UGT71C3 (UDP-glycosyltransferase 71C3) in Arabidopsis thaliana

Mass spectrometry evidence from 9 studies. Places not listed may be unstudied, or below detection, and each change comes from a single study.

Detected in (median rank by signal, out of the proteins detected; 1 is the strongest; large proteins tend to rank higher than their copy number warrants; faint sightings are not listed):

* root: #3100 of 6600 (5 studies, 1700 to 4500)
* seedling: #3000 of 5500 (2 studies, 2900 to 3100)
* seed: #4000 of 7800 (1 study)

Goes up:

* Arabidopsis thaliana Col-0 plants | nitrogen starvation vs control with nitrogen | 3.5-fold (n=4)
* Arabidopsis thaliana plants | carbon starvation vs control with carbon, in atg5 knockout | 2.2-fold (n=4)
* Arabidopsis thaliana plants | carbon starvation vs control with carbon, in atg7 knockout | 1.6-fold (n=4)
* Arabidopsis thaliana plants | nitrogen starvation vs control with nitrogen, in atg7 knockout | 6.6-fold (n=4); this study has 2 more such comparisons